## cis-3,4-Methyleneheptanoylcarnitine

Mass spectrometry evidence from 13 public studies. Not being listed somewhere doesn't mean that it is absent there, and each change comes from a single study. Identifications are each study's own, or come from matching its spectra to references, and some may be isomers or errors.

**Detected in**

  blood plasma (Homo sapiens); 5 studies
  skeletal muscle (Bos taurus); 2 studies
  blood serum (Mus musculus); 2 studies
  MDCK cells (Canis lupus familiaris); 1 study
  gastrocnemius muscle (Mus musculus); 1 study
  blood plasma (Rattus norvegicus); 1 study
  feces (microbial community with Homo sapiens); 1 study

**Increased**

  cooked pectoralis profundus muscle of Black Angus cattle | pasture-finished vs grain-finished | 2-fold (n=18)

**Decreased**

  serum of male C57BL/6 STAM-model mice at 7 weeks of age | STZ plus high-fat diet (STAM) vs control at 7 weeks of age | 2.2-fold (n=5)
  serum of male C57BL/6 STAM-model mice at 10 weeks of age | STZ plus high-fat diet (STAM) vs control at 10 weeks of age | 1.5-fold (n=5)